Title: Chlamydomonas reinhardtii CHLRE_07g350400v5 Peptidyl-prolyl cis-trans isomerase

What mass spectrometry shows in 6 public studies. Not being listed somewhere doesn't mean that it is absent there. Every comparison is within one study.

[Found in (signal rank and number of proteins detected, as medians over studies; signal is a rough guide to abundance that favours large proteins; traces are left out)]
* cultured cells: rank 2000 of 5300 (5 studies, 680 to 2700)

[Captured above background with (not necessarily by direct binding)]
* uL5c-HA pull-down vs untagged control, both at 25 °C, in anti-HA pull-downs of plastid ribosomes (uL5c-HA) from Chlamydomonas reinhardtii CC-1690 cells vs anti-HA pull-downs from Chlamydomonas reinhardtii CC-1690 cells without HA-tagged protein: quantified only in L5-HA 25C (n=3)
* uL5c-HA pull-down vs untagged control, both after 15 min at 40 °C, in anti-HA pull-downs of plastid ribosomes (uL5c-HA) from Chlamydomonas reinhardtii CC-1690 cells vs anti-HA pull-downs from Chlamydomonas reinhardtii CC-1690 cells without HA-tagged protein: quantified only in L5-HA 15 min heat (n=3)
* uL5c-HA pull-down vs untagged control, both after 180 min at 40 °C, in anti-HA pull-downs of plastid ribosomes (uL5c-HA) from Chlamydomonas reinhardtii CC-1690 cells vs anti-HA pull-downs from Chlamydomonas reinhardtii CC-1690 cells without HA-tagged protein: quantified only in L5-HA 180 min heat (n=3)